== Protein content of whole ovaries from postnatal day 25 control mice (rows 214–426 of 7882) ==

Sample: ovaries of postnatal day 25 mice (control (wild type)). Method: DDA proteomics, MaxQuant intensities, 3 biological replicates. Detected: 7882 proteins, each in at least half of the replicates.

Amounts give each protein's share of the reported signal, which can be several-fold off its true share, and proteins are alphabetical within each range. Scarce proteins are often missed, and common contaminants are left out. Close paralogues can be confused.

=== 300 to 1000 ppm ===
Acaa2, 3-ketoacyl-CoA thiolase, mitochondrial
Acadl, Long-chain specific acyl-CoA dehydrogenase, mitochondrial
Acads, Short-chain specific acyl-CoA dehydrogenase, mitochondrial
Acat1, Acetyl-CoA acetyltransferase, mitochondrial
Acp1, Low molecular weight phosphotyrosine protein phosphatase
Afg2a, ATPase family gene 2 protein homolog A
Ak2, Adenylate kinase 2, mitochondrial
Alad, Delta-aminolevulinic acid dehydratase
Ank3, Ankyrin-3
Apoe, Apolipoprotein E
Arcn1, Coatomer subunit delta
Arpc4, Actin-related protein 2/3 complex subunit 4
Atic, Bifunctional purine biosynthesis protein ATIC
Atp1a1, Sodium/potassium-transporting ATPase subunit alpha-1
Atp5f1d, ATP synthase F(1) complex subunit delta, mitochondrial
Atp5mf, ATP synthase F(0) complex subunit f, mitochondrial
Atp5pd, ATP synthase peripheral stalk subunit d, mitochondrial
Atp5pf, ATP synthase peripheral stalk subunit F6, mitochondrial
Atp5po, ATP synthase peripheral stalk subunit OSCP, mitochondrial
Banf1, Barrier-to-autointegration factor
Capza2, F-actin-capping protein subunit alpha-2
Carhsp1, Calcium-regulated heat stable protein 1
Cbx3, Chromobox protein homolog 3
Cct2, T-complex protein 1 subunit beta
Cct3, T-complex protein 1 subunit gamma
Cct4, T-complex protein 1 subunit delta
Cct5, T-complex protein 1 subunit epsilon
Cct6a, T-complex protein 1 subunit zeta
Ces1c, Carboxylesterase 1C
Cfl2, Cofilin-2
Ckb, Creatine kinase B-type
Clic1, Chloride intracellular channel protein 1
Cltc, Clathrin heavy chain 1
Cndp2, Cytosolic non-specific dipeptidase
Cnn1, Calponin-1
Cnn3, Calponin-3
Col6a1, Collagen alpha-1(VI) chain
Col6a2, Collagen alpha-2(VI) chain
Cox4i1, Cytochrome c oxidase subunit 4 isoform 1, mitochondrial
Cox6b1, Cytochrome c oxidase subunit 6B1
Cpsf3, Cleavage and polyadenylation specificity factor subunit 3
Cryl1, Lambda-crystallin homolog
Cs, Citrate synthase, mitochondrial
Cse1l, Exportin-2
Csrp1, Cysteine and glycine-rich protein 1
Ctsb, Cathepsin B
Ctsd, Cathepsin D
Cttn, Src substrate cortactin
Cyb5r3, NADH-cytochrome b5 reductase 3
Cyc1, Cytochrome c1, heme protein, mitochondrial
Cycs, Cytochrome c, somatic
Dazap1, DAZ-associated protein 1
Ddi2, Protein DDI1 homolog 2
Ddost, Dolichyl-diphosphooligosaccharide--protein glycosyltransferase 48 kDa subunit
Ddx17, Probable ATP-dependent RNA helicase DDX17
Decr1, 2,4-dienoyl-CoA reductase [(3E)-enoyl-CoA-producing], mitochondrial
Dlst, Dihydrolipoyllysine-residue succinyltransferase component of 2-oxoglutarate dehydrogenase complex, mitochondrial
Dpysl2, Dihydropyrimidinase-related protein 2
Dpysl3, Dihydropyrimidinase-related protein 3
Dst, Dystonin
Dynll1, Dynein light chain 1, cytoplasmic
Dynll2, Dynein light chain 2, cytoplasmic
Echs1, Enoyl-CoA hydratase, mitochondrial
Eef1b, Elongation factor 1-beta
Eef1d, Elongation factor 1-delta
Eef1g, Elongation factor 1-gamma
Eif2s1, Eukaryotic translation initiation factor 2 subunit 1
Eif3h, Eukaryotic translation initiation factor 3 subunit H
Eif3l, Eukaryotic translation initiation factor 3 subunit L
Elavl1, ELAV-like protein 1
Esd, S-formylglutathione hydrolase
Etfb, Electron transfer flavoprotein subunit beta
Fabp5, Fatty acid-binding protein 5
Fbn1, Fibrillin-1
Fga, Fibrinogen alpha chain
Fh, Fumarate hydratase, mitochondrial
Fkbp3, Peptidyl-prolyl cis-trans isomerase FKBP3
Fubp1, Far upstream element-binding protein 1
Fxr1, RNA-binding protein FXR1
Ganab, Neutral alpha-glucosidase AB
Gdi2, Rab GDP dissociation inhibitor beta
Glo1, Lactoylglutathione lyase
Glrx3, Glutaredoxin-3
Gnb2, Guanine nucleotide-binding protein G(I)/G(S)/G(T) subunit beta-2
Grhpr, Glyoxylate reductase/hydroxypyruvate reductase
H1-5, Histone H1.5
Hadha, Trifunctional enzyme subunit alpha, mitochondrial
Hdgf, Hepatoma-derived growth factor
Hnrnpa0, Heterogeneous nuclear ribonucleoprotein A0
Hsd17b10, 3-hydroxyacyl-CoA dehydrogenase type-2
Hspa4, Heat shock 70 kDa protein 4
Htra1, Serine protease HTRA1
Hyou1, Hypoxia up-regulated protein 1
Ilf3, Interleukin enhancer-binding factor 3
Inha, Inhibin alpha chain
Isyna1, Inositol-3-phosphate synthase 1
Khsrp, Far upstream element-binding protein 2
Lman2, Vesicular integral-membrane protein VIP36
Lmna, Prelamin-A/C
Lum, Lumican
Magoh, Protein mago nashi homolog
Mapre1, Microtubule-associated protein RP/EB family member 1
Marcks, Myristoylated alanine-rich C-kinase substrate
Me1, NADP-dependent malic enzyme
Msn, Moesin
Mtco2, Cytochrome c oxidase subunit 2
Mtpn, Myotrophin
Myh11, Myosin-11
Myh9, Myosin-9
Myl12b, Myosin regulatory light chain 12B
Mylk, Myosin light chain kinase, smooth muscle
Nans, N-acetylneuraminate-9-phosphate synthase
Naxe, NAD(P)H-hydrate epimerase
Ndufa4, Cytochrome c oxidase subunit NDUFA4
Nutf2, Nuclear transport factor 2
Ooep, Oocyte-expressed protein homolog
Pafah1b2, Platelet-activating factor acetylhydrolase IB subunit alpha2
Pafah1b3, Platelet-activating factor acetylhydrolase IB subunit alpha1
Pcbp2, Poly(rC)-binding protein 2
Pck2, Phosphoenolpyruvate carboxykinase [GTP], mitochondrial
Pcna, Proliferating cell nuclear antigen
Pdia4, Protein disulfide-isomerase A4
Pgls, 6-phosphogluconolactonase
Phb1, Prohibitin 1
Pnkp, Bifunctional polynucleotide phosphatase/kinase
Ppa1, Inorganic pyrophosphatase
Ppp2ca, Serine/threonine-protein phosphatase 2A catalytic subunit alpha isoform
Ppp2r1a, Serine/threonine-protein phosphatase 2A 65 kDa regulatory subunit A alpha isoform
Prdx3, Thioredoxin-dependent peroxide reductase, mitochondrial
Prdx5, Peroxiredoxin-5, mitochondrial
Prkcsh, Glucosidase 2 subunit beta
Prpf19, Pre-mRNA-processing factor 19
Prps2, Ribose-phosphate pyrophosphokinase 2
Psma4, Proteasome subunit alpha type-4
Psma7, Proteasome subunit alpha type-7
Psmb1, Proteasome subunit beta type-1
Ptms, Parathymosin
Pygb, Glycogen phosphorylase, brain form
Rab1a, Ras-related protein Rab-1A
Rap1b, Ras-related protein Rap-1b
Rbm3, RNA-binding protein 3
Rbmxl1, RNA binding motif protein, X-linked-like-1
Rnps1, RNA-binding protein with serine-rich domain 1
Rpl10a, Large ribosomal subunit protein uL1
Rpl11, Large ribosomal subunit protein uL5
Rpl13a, Large ribosomal subunit protein uL13
Rpl22, Large ribosomal subunit protein eL22
Rpl23, Large ribosomal subunit protein uL14
Rpl23a, Large ribosomal subunit protein uL23
Rpl27, Large ribosomal subunit protein eL27
Rpl3, Large ribosomal subunit protein uL3
Rpl31, Large ribosomal subunit protein eL31
Rpl38, Large ribosomal subunit protein eL38
Rpl5, Large ribosomal subunit protein uL18
Rpl7a, Large ribosomal subunit protein eL8
Rpl9, Large ribosomal subunit protein uL6
Rpn1, Dolichyl-diphosphooligosaccharide--protein glycosyltransferase subunit 1
Rps10, Small ribosomal subunit protein eS10
Rps11, Small ribosomal subunit protein uS17
Rps15a, Small ribosomal subunit protein uS8
Rps19, Small ribosomal subunit protein eS19
Rps23, Small ribosomal subunit protein uS12
Rps3a, Small ribosomal subunit protein eS1
Rps5, Small ribosomal subunit protein uS7
Rps9, Small ribosomal subunit protein uS4
S100a11, Protein S100-A11
Sar1b, Small COPII coat GTPase SAR1B
Sdha, Succinate dehydrogenase [ubiquinone] flavoprotein subunit, mitochondrial
Sdhb, Succinate dehydrogenase [ubiquinone] iron-sulfur subunit, mitochondrial
Septin7, Septin-7
Serpina1b, Alpha-1-antitrypsin 1-2
Serpinb6, Serpin B6
Sh3bgrl, Adapter Sh3bgrl
Snrnp70, U1 small nuclear ribonucleoprotein 70 kDa
Snrpd3, Small nuclear ribonucleoprotein Sm D3
Snrpe, Small nuclear ribonucleoprotein E
Snrpg, Small nuclear ribonucleoprotein G
Srp14, Signal recognition particle 14 kDa protein
Srsf7, Serine/arginine-rich splicing factor 7
Ssb, Lupus La protein homolog
Ssr1, Translocon-associated protein subunit alpha
St13, Hsc70-interacting protein
Stip1, Stress-induced-phosphoprotein 1
Sumo2, Small ubiquitin-related modifier 2
Syncrip, Heterogeneous nuclear ribonucleoprotein Q
Tagln2, Transgelin-2
Taldo1, Transaldolase
Tardbp, TAR DNA-binding protein 43
Tbca, Tubulin-specific chaperone A
Tcp1, T-complex protein 1 subunit alpha
Tecr, Very-long-chain enoyl-CoA reductase
Tln1, Talin-1
Tmpo, Lamina-associated polypeptide 2, isoforms alpha/zeta
Tp53bp1, TP53-binding protein 1
Tpm2, Tropomyosin beta chain
Tpt1, Translationally-controlled tumor protein
Tsc22d4, TSC22 domain family protein 4
Ttr, Transthyretin
Txndc5, Thioredoxin domain-containing protein 5
U2af1, Splicing factor U2AF 35 kDa subunit
U2af2, Splicing factor U2AF 65 kDa subunit
Uba1, Ubiquitin-like modifier-activating enzyme 1
Ube2d3, Ubiquitin-conjugating enzyme E2 D3
Uqcrb, Cytochrome b-c1 complex subunit 7
Uqcrc1, Cytochrome b-c1 complex subunit 1, mitochondrial
Uqcrfs1, Cytochrome b-c1 complex subunit Rieske, mitochondrial
Vdac2, Non-selective voltage-gated ion channel VDAC2
Vdac3, Non-selective voltage-gated ion channel VDAC3
Ybx1, Y-box-binding protein 1
Yes1, Tyrosine-protein kinase Yes
Ywhab, 14-3-3 protein beta/alpha
Ywhag, 14-3-3 protein gamma
Zp1, Zona pellucida sperm-binding protein 1